# FAD-binding FR-type domain-containing protein (SCO1623) in Streptomyces coelicolor

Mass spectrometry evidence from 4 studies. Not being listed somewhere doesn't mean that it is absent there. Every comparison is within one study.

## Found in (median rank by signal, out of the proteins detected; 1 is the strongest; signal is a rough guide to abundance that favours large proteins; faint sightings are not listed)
* cultured cells; rank 480 of 1800 (4 studies, 91 to 790)

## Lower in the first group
* 65 h vs 33 h after inoculation (after vs before phosphate depletion), in mycelium of Streptomyces coelicolor M1152 from batch fermentations: 2.3x (n=3)
* strain 9H1A vs wild type, in Streptomyces coelicolor colonies grown on SFM agar: 2.5x (n=3)
* strain 9H1B vs wild type, in Streptomyces coelicolor colonies grown on SFM agar: 1.9x (n=3)